Drosophila melanogaster CG8399 (Putative ferric-chelate reductase 1 homolog)

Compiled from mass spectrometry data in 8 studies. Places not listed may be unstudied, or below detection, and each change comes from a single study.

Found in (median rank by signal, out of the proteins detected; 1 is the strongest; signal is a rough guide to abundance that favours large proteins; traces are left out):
- trachea [rank 200 of 700 (1 study)]
- head [rank 1100 of 5300 (3 studies, 830 to 1800)]
- whole body [rank 1800 of 4900 (2 studies, 1500 to 2100)]
- midgut [rank 1600 of 2400 (1 study)]
- prepupa [rank 3800 of 6900 (1 study)]

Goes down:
- dissected guts of adult male Drosophila melanogaster; P. entomophila infection (16 h) vs uninfected: 1.6-fold (n=5)
- dissected guts of adult female Drosophila melanogaster; P. entomophila infection (16 h) vs uninfected: 2.5-fold (n=5)